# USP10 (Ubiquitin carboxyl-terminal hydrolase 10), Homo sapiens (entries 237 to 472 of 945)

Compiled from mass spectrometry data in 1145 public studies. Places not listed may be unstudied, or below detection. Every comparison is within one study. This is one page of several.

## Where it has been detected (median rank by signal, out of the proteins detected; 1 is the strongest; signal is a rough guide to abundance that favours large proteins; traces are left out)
T47D cells [rank 1200 of 4300 (8 studies, middle half 1000 to 1300)]
OV231 cells [rank 1600 of 7200 (1 study)]
kidney endothelial cells [rank 1700 of 8500 (1 study)]
placenta barrier model [rank 1600 of 7000 (1 study)]
U2OS cells [rank 1300 of 5200 (18 studies, middle half 1200 to 1800)]
SK-N-BE(2) cells [rank 1500 of 6600 (2 studies, 1400 to 1600)]
IGROV1 cells [rank 1300 of 5200 (1 study)]
THP-1 cells [rank 1200 of 4400 (17 studies, middle half 1100 to 1400)]
blastocyst [rank 1400 of 5800 (1 study)]
striatum [rank 540 of 840 (1 study)]
PEER cells [rank 1100 of 3400 (1 study)]
hCMEC/D3 cells [rank 1400 of 5500 (2 studies, 1300 to 1500)]
DU145 cells [rank 1500 of 6200 (2 studies, 1400 to 1600)]
adipose-derived stem cells [rank 1000 of 3100 (1 study)]
MRC-5 cells [rank 1300 of 4700 (2 studies)]
dentate gyrus [rank 1300 of 4900 (1 study)]
HEK293A cells [rank 1300 of 4400 (1 study)]
KM12L4a cells [rank 1400 of 5600 (1 study)]
BT-549 cells [rank 1500 of 5900 (4 studies, 1200 to 2000)]
HepG2 cells [rank 1500 of 5800 (21 studies, middle half 1300 to 1700)]
HEK293 cells [rank 1400 of 5500 (51 studies, middle half 1200 to 1700)]
exocrine pancreas parenchyma [rank 1500 of 5900 (1 study)]
MDA-MB-231-LM2 cells [rank 1400 of 5600 (1 study)]
BT-474 cells [rank 1500 of 5800 (4 studies, 1100 to 1600)]
iPSC-derived macrophages [rank 1600 of 7200 (2 studies, 1300 to 2000)]
EBC-1 cells [rank 1600 of 7100 (1 study)]
U-87 MG cells [rank 1700 of 7400 (3 studies, 1000 to 1700)]
HBEC3-KT cells [rank 1300 of 4600 (1 study)]
N/TERT keratinocytes [rank 1300 of 4700 (1 study)]
SKOV3-IP1 cells [rank 1500 of 6300 (1 study)]
Merkel cell carcinoma xenograft tumor (Homo sapiens with Mus musculus) [rank 2000 of 11000 (1 study)]
epithelial cells [rank 1000 of 2900 (1 study)]
trophoblast stem cells [rank 1400 of 5200 (2 studies, 1200 to 1600)]
low-grade serous ovarian carcinoma cell lines [rank 1400 of 5500 (1 study)]
lung adenocarcinoma cells [rank 1600 of 7100 (2 studies, 660 to 2600)]
ERα-CALUX cells [rank 1300 of 4700 (1 study)]
NB1 cells [rank 1800 of 8300 (2 studies)]
LOUCY cells [rank 1200 of 3600 (1 study)]
ACHN cells [rank 1100 of 3400 (1 study)]
RT-112 cells [rank 990 of 2600 (2 studies, 530 to 1500)]
osteoblasts [rank 1700 of 7100 (1 study)]
Jurkat cells [rank 1600 of 6200 (17 studies, middle half 1200 to 1700)]
AsPC-1 cells [rank 1400 of 5300 (2 studies)]
A549 cells (Homo sapiens with Severe acute respiratory syndrome coronavirus 2) [rank 1300 of 4100 (4 studies, 950 to 1800)]
SCaBER cells [rank 1500 of 5400 (1 study)]
intrahepatic cholangiocarcinoma cell lines [rank 1000 of 2700 (1 study)]
lung microvascular endothelial cells [rank 1300 of 4600 (1 study)]
P12-ICHIKAWA cells [rank 1100 of 3300 (1 study)]
WM-266-4 cells [rank 980 of 2500 (1 study)]
MM6 cells [rank 1500 of 5900 (1 study)]
OCI cells [rank 1100 of 2900 (1 study)]
AML cells [rank 1500 of 6000 (3 studies, 930 to 1900)]
CD8+ CAR-T cells [rank 1600 of 6400 (1 study)]
keratinocytes [rank 1300 of 4200 (4 studies, 960 to 2200)]
MCF10A cells [rank 1300 of 4500 (10 studies, middle half 1200 to 1700)]
U251 cells [rank 1500 of 5400 (3 studies, 1400 to 1700)]
SaOS-2 cells [rank 1500 of 5400 (2 studies, 1400 to 1500)]
NCI-H1975 cells [rank 1500 of 5500 (2 studies, 1200 to 1700)]
bone marrow mesenchymal stem cells [rank 1500 of 5500 (2 studies, 980 to 2000)]
CCRF-CEM cells [rank 1200 of 3600 (1 study)]
cortical organoids [rank 1400 of 4900 (4 studies, 1300 to 1500)]
blood outgrowth endothelial cells [rank 1900 of 8300 (1 study)]
SH-SY5Y cells [rank 1700 of 7300 (14 studies, middle half 1300 to 1900)]
LNCaP cells [rank 1600 of 6100 (6 studies, 500 to 2800)]
glioblastoma cells [rank 1600 of 6400 (5 studies, 780 to 2500)]
PC-3 cells [rank 1600 of 5800 (10 studies, middle half 1400 to 2200)]
SW480 and SW620 cells [rank 1200 of 3700 (1 study)]
liver endothelial cells [rank 1900 of 8400 (1 study)]
foreskin fibroblasts [rank 1700 of 7200 (1 study)]
skeletal muscle [rank 1400 of 4900 (2 studies, 150 to 2700)]
SK-N-BE(2) cells (Homo sapiens with Human alphaherpesvirus 3) [rank 1500 of 5600 (1 study)]
UM-UC-3 cells [rank 1300 of 4100 (2 studies, 990 to 1700)]
cortical plate [rank 1000 of 2600 (1 study)]
HPB-ALL cells [rank 1200 of 3200 (1 study)]
AGS cells [rank 1500 of 5300 (3 studies, 1300 to 1600)]
SK-OV-3 cells [rank 1300 of 3900 (5 studies, 1100 to 1500)]
AC16 cells (Homo sapiens with Severe acute respiratory syndrome coronavirus 2) [rank 1400 of 4400 (1 study)]
BxPC-3 cells [rank 1200 of 3400 (2 studies)]
triple-negative breast cancer cells [rank 990 of 2300 (1 study)]
SW1710 cells [rank 1100 of 2500 (1 study)]
RPE1 cells [rank 1300 of 3800 (4 studies, 1100 to 1600)]
cultured cancer cells [rank 1900 of 8300 (1 study)]
dermal lymphatic endothelial cells [rank 1400 of 4600 (1 study)]
Panc-1 cells [rank 1700 of 6600 (5 studies, 260 to 2200)]
monocyte-derived mature dendritic cells (Homo sapiens with Human alphaherpesvirus 1) [rank 1300 of 3900 (1 study)]
HPAC cells [rank 1700 of 6100 (1 study)]
Huh1 cells [rank 1600 of 5900 (2 studies, 1500 to 1700)]
pleura [rank 1600 of 5500 (1 study)]
UMRC-2 cells [rank 1000 of 2400 (1 study)]
HUVEC [rank 1700 of 6500 (5 studies, 1400 to 2200)]
cardiac endothelial cells [rank 1900 of 8400 (1 study)]
monocytes [rank 1300 of 3900 (1 study)]
HPNE cells [rank 1500 of 4900 (1 study)]
GAMG cells [rank 1800 of 7000 (2 studies, 1500 to 2100)]
VL-17A cells [rank 1700 of 6100 (1 study)]
KARPAS-45 cells [rank 1200 of 3400 (1 study)]
22Rv1 cells [rank 1500 of 5100 (9 studies, middle half 1100 to 1700)]
NCH82 cells [rank 1100 of 2600 (1 study)]
NCI-H929 cells [rank 2000 of 8500 (1 study)]
NCI-H292 cells [rank 960 of 2000 (1 study)]
OKF6/TERT1 cells [rank 1400 of 4100 (1 study)]
ARPE-19 cells [rank 1700 of 6600 (2 studies, 1700 to 1800)]
HEK293 Flp-In cells [rank 2000 of 8400 (1 study)]
MelJuSo cells [rank 1500 of 5000 (2 studies, 1200 to 1800)]
tumor pericytes [rank 1600 of 5600 (1 study)]
lymphoblastoid cells [rank 1300 of 3600 (2 studies, 1100 to 1500)]
CHLA-266 cells [rank 1100 of 2700 (1 study)]
H4 neuroglioma cells [rank 1300 of 3500 (1 study)]
kidney tubular epithelial cells [rank 2100 of 9200 (1 study)]
CD4+ T cells [rank 1900 of 7700 (2 studies)]
hematopoietic stem cells [rank 1300 of 3500 (1 study)]
neural stem cell spheroids [rank 1100 of 2600 (1 study)]
Ewing sarcoma xenograft tumors (Homo sapiens with Mus musculus) [rank 1600 of 5600 (1 study)]
BT12 cells [rank 1100 of 2400 (1 study)]
ALL-SIL cells [rank 1300 of 3300 (1 study)]
DAOY cells [rank 1700 of 5900 (2 studies, 1200 to 2100)]
DKFZ-BT66 cells [rank 1700 of 5700 (1 study)]
HMy2.C1R cells [rank 1900 of 7700 (1 study)]
colorectal tumor [rank 1700 of 6100 (3 studies, 1300 to 2500)]
MEG-01 cells [rank 1900 of 7300 (2 studies, 1200 to 2600)]
HGEK-16 gingival keratinocytes (Homo sapiens with Aggregatibacter actinomycetemcomitans) [rank 1300 of 3300 (1 study)]
MDA-MB-231 cells [rank 1500 of 4700 (34 studies, middle half 1300 to 1900)]
NB4 cells [rank 1600 of 4900 (2 studies, 1100 to 2000)]
AML blasts [rank 1700 of 5800 (2 studies, 1500 to 1900)]
HFFF-TERT fibroblasts (Homo sapiens with human cytomegalovirus) [rank 1700 of 5800 (1 study)]
Mono-Mac-6 cells [rank 1700 of 6000 (1 study)]
pancreatic neuroendocrine neoplasm [rank 1900 of 7000 (1 study)]
DKFZ-BT40 cells [rank 1700 of 5600 (1 study)]
mammary xenograft tumor (Homo sapiens with Mus musculus) [rank 2000 of 8100 (1 study)]
bladder cancer cell lines [rank 1600 of 4900 (1 study)]
CHP-212 cells [rank 990 of 1900 (1 study)]
LPS141 cells [rank 1800 of 6600 (1 study)]
MFM223 and MDA-MB-231 cells [rank 1900 of 6900 (1 study)]
HepAD38 cells [rank 1500 of 4400 (1 study)]
MCF7-TR cells [rank 810 of 1300 (1 study)]
glioma stem cells [rank 1900 of 7000 (3 studies, 1300 to 2000)]
SW48 cells [rank 1300 of 3400 (1 study)]
SK-N-BE(2)-C cells [rank 1600 of 4700 (1 study)]
WaGa cells (Homo sapiens with Merkel cell polyomavirus) [rank 1500 of 4200 (1 study)]
stem cell-derived cardiomyocyte aggregates [rank 1400 of 4000 (1 study)]
THP-1 cells (Homo sapiens with Semliki Forest virus) [rank 1600 of 4900 (1 study)]
NIH:OVCAR-3 cells [rank 1600 of 4900 (1 study)]
induced neurons [rank 1800 of 5900 (5 studies, 1300 to 2300)]
THP-1 macrophages (Homo sapiens with Vaccinia virus) [rank 2000 of 7200 (1 study)]
iPSC-derived microglia [rank 1900 of 6700 (2 studies, 1500 to 2300)]
SK-MEL-147 cells [rank 2100 of 8000 (1 study)]
prostate tumor orthograft (Homo sapiens with Mus musculus) [rank 1300 of 3000 (1 study)]
brain microvascular endothelial cells [rank 1600 of 4900 (5 studies, 1400 to 2300)]
NCI-H1650 cells [rank 1300 of 3300 (1 study)]
PeTa cells [rank 1400 of 3700 (1 study)]
QH cells [rank 1400 of 3500 (1 study)]
cancer-associated fibroblasts [rank 1900 of 6700 (2 studies, 1200 to 2600)]
neuroblastoma cells [rank 1200 of 2700 (2 studies, 860 to 1600)]
MOLT-16 cells [rank 1400 of 3400 (1 study)]
rectal cancer [rank 1500 of 4000 (1 study)]
prefrontal cortex [rank 2200 of 8500 (1 study)]
astrocytes (Homo sapiens with Human immunodeficiency virus 1 with Severe acute respiratory syndrome coronavirus 2) [rank 1800 of 5600 (1 study)]
astrocytes (Homo sapiens with Severe acute respiratory syndrome coronavirus 2) [rank 1800 of 5600 (1 study)]
CD34+ bone marrow cells [rank 1500 of 4100 (1 study)]
C1R cells [rank 1100 of 2200 (1 study)]
LN-229 cells [rank 1300 of 2900 (1 study)]
MDA-MB-415 cells [rank 1500 of 4000 (1 study)]
HMEC-1 cells [rank 1400 of 3300 (1 study)]
endothelial colony forming cells [rank 2200 of 8300 (1 study)]
K029A cells [rank 1900 of 6600 (1 study)]
HSB-2 cells [rank 1400 of 3300 (1 study)]
Ramos cells [rank 1600 of 4500 (5 studies, 740 to 2700)]
acute myeloid leukemia cells [rank 1600 of 4300 (1 study)]
HCC1937 cells [rank 1500 of 4100 (1 study)]
mobilized peripheral blood CD34+ cells [rank 2200 of 8300 (1 study)]
OE33 cells [rank 1600 of 4600 (2 studies, 1500 to 1800)]
iPSC-derived astrocytes (Homo sapiens with JC polyomavirus) [rank 2100 of 7600 (1 study)]
metastatic pancreatic ductal adenocarcinoma tumor [rank 2000 of 7000 (1 study)]
HGEK-16 gingival keratinocytes (Homo sapiens with Aggregatibacter aphrophilus) [rank 1400 of 3300 (1 study)]
SK-BR-3 cells [rank 1800 of 5700 (2 studies)]
UPMD2 cells [rank 1400 of 3200 (1 study)]
CD8+ T cells [rank 1300 of 2900 (1 study)]
colon goblet cells [rank 2000 of 6800 (1 study)]
induced hepatocytes [rank 1900 of 5900 (1 study)]
NBL-S cells [rank 1500 of 3900 (1 study)]
peripheral blood mononuclear cells [rank 1900 of 6100 (4 studies, 1600 to 3100)]
pluripotent stem cell-derived neurons [rank 1600 of 4100 (1 study)]
peripheral blood leukemia cells [rank 1900 of 5600 (3 studies, 1700 to 2100)]
SiHa cells [rank 940 of 1400 (1 study)]
RD cells [rank 2200 of 7700 (2 studies, 1400 to 3000)]
iPSC-derived podocytes [rank 1500 of 3400 (1 study)]
skeletal muscle fibers [rank 1400 of 3200 (1 study)]
dental pulp stem cells [rank 1600 of 4400 (1 study)]
mesangial cells [rank 2100 of 6800 (1 study)]
LS174T cells [rank 1700 of 4700 (2 studies, 1300 to 2100)]
SUIT-2 cells [rank 1300 of 2500 (1 study)]
2102Ep cells [rank 1400 of 3200 (1 study)]
aortic endothelial cells [rank 2000 of 6100 (2 studies, 1600 to 2300)]
iPSC-derived astrocytes [rank 2100 of 6800 (4 studies, 1500 to 3900)]
H226 cells [rank 1400 of 3100 (1 study)]
HBLAK cells [rank 1200 of 2400 (1 study)]
C-28/I2 cells [rank 1600 of 3800 (1 study)]
HGEK-16 gingival keratinocytes [rank 1400 of 3100 (1 study)]
CD4+ CAR-T cells [rank 1800 of 5100 (1 study)]
PL45 cells [rank 1300 of 2500 (1 study)]
iPSC-derived dopaminergic neurons [rank 2400 of 8800 (1 study)]
KMS-34 cells [rank 1700 of 4700 (1 study)]
NCI-H23 cells [rank 1900 of 5400 (2 studies, 1600 to 2200)]
kidney tubulointerstitium [rank 2100 of 6800 (1 study)]
HGEK-16 gingival keratinocytes (Homo sapiens with Aggregatibacter aphrophilus with Aggregatibacter actinomycetemcomitans) [rank 1500 of 3300 (1 study)]
trophectoderm stem cells [rank 1400 of 3000 (1 study)]
granulosa cells [rank 1900 of 5200 (2 studies, 1300 to 2400)]
MKL-1 cells (Homo sapiens with Merkel cell polyomavirus) [rank 1600 of 3900 (1 study)]
liver sinusoidal endothelial cells [rank 2200 of 6800 (1 study)]
H1688 cells [rank 1200 of 2200 (1 study)]
patient-derived glioblastoma cells [rank 1700 of 4100 (1 study)]
HFF-1 cells [rank 1800 of 4700 (4 studies, 1700 to 1900)]
prostate cancer organoids [rank 2200 of 7100 (1 study)]
SUP-T1 cells [rank 1400 of 2700 (2 studies, 1300 to 1400)]
leukemic stem/progenitor cells [rank 2300 of 7800 (1 study)]
retinal pigment epithelium [rank 2200 of 7100 (1 study)]
HFF-1 cells (Homo sapiens with Human betaherpesvirus 5) [rank 1900 of 5100 (1 study)]
A375R cells [rank 2000 of 5600 (1 study)]
valve interstitial cells [rank 2300 of 7600 (1 study)]
lung tumor [rank 2000 of 5700 (4 studies, 1800 to 3300)]
HPDE cells [rank 1300 of 2500 (1 study)]
bronchial epithelial cells (Homo sapiens with Severe acute respiratory syndrome-related coronavirus) [rank 2000 of 5400 (1 study)]
Caki-2 cells [rank 1500 of 3300 (1 study)]
A431 cells [rank 2100 of 6200 (4 studies, 1500 to 2300)]
BT40 cells [rank 1800 of 4600 (1 study)]
enteroids [rank 2100 of 6300 (1 study)]
brainstem organoids [rank 1500 of 3000 (1 study)]
pancreatic duct-like organoids [rank 1900 of 5200 (2 studies, 1400 to 2500)]
lung [rank 2500 of 8800 (3 studies, 1600 to 3600)]
endothelial cells [rank 1800 of 4300 (1 study)]
transplanted colon organoids [rank 1900 of 4700 (1 study)]
LUHMES cells [rank 1900 of 4700 (2 studies, 1200 to 2500)]
diffuse intrinsic pontine glioma cells [rank 1600 of 3300 (1 study)]
NCI-H838 cells [rank 1500 of 3100 (1 study)]
astrocytes [rank 1700 of 4000 (3 studies, 1200 to 2400)]
HT-1080 cells [rank 1900 of 5000 (5 studies, 1200 to 2400)]